# Proteins co-purifying with HA-tagged CdpA from Haloferax volcanii

CdpA (HVO_0739) is a membrane protein needed for normal cell division in the archaeon Haloferax volcanii; it is thought to tether FtsZ2 and other division proteins to the midcell membrane. HA-tagged CdpA was expressed in a strain lacking the chromosomal cdpA gene and pulled down with anti-HA beads. These pull-downs were compared with anti-HA pull-downs from wild-type H26 cells carrying an empty HA vector.

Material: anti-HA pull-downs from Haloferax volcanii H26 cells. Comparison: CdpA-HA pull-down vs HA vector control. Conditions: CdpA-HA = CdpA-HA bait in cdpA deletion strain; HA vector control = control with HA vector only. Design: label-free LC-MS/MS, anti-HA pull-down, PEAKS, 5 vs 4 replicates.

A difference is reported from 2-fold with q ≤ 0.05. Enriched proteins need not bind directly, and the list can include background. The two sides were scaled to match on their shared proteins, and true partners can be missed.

Of 450 proteins compared, 2 were enriched.

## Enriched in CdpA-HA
HVO_0739 (Ribonuclease BN)	1400-fold, 5/5 agree, q=0.003

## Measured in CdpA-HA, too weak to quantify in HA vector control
HVO_1130 (Uncharacterized protein)	4/5 replicates

The most enriched protein is the bait itself, HVO_0739, which carries the automated annotation 'ribonuclease BN' (a YihY/BrkB-family membrane protein) and is renamed CdpA. The uncharacterized protein HVO_1130 was detected with CdpA but not in the control pull-downs, making it a candidate partner.